GFL – 109 kDa U5 small nuclear ribonucleoprotein component GFL, Arabidopsis thaliana [F4JWP9]

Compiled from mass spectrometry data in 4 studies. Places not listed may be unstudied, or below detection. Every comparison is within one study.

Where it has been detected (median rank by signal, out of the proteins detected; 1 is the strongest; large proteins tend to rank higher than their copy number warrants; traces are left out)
  seedling: #3600 of 6100 (1 study)

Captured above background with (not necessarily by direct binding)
  YFP-RH3 pull-down vs untransformed control, Pst DC3000 hrcC- inoculated, in anti-GFP pull-downs from leaves of adult Arabidopsis thaliana plants inoculated with Pseudomonas syringae pv. tomato DC3000 hrcC-: 3.3-fold (n=3)
  YFP-RH3 pull-down vs untransformed control, Pst DC3000 (HopZ1a) inoculated, in anti-GFP pull-downs from leaves of adult Arabidopsis thaliana plants inoculated with Pseudomonas syringae pv. tomato DC3000 (HopZ1a): 3.1-fold (n=3)
  ACINUS-TurboID vs TurboID-YFP control, in streptavidin pull-downs from 10-day-old Arabidopsis thaliana seedlings: quantified only in ACINUS-TurboID (n=3)
  RSB-TurboID pull-down vs YFP-TurboID control, in streptavidin pull-downs from biotin-treated Arabidopsis thaliana seedlings expressing TurboID fusions: quantified only in RSB-TD (n=3)